Title: Sterile alpha motif domain containing 9 (Samd9) in Rattus norvegicus

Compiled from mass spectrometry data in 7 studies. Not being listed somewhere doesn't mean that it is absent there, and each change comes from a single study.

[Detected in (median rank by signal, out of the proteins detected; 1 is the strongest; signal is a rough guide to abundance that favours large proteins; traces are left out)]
* frontal cortex [rank 2300 of 6700 (1 study)]
* NR8383 cells [rank 2300 of 6000 (1 study)]
* neurointermediate lobe of pituitary [rank 3200 of 7000 (1 study)]
* bone marrow mesenchymal stromal cells [rank 3600 of 7300 (1 study)]
* hippocampus [rank 4800 of 8500 (2 studies, 4400 to 5300)]
* INS-1E cells [rank 6300 of 10000 (1 study)]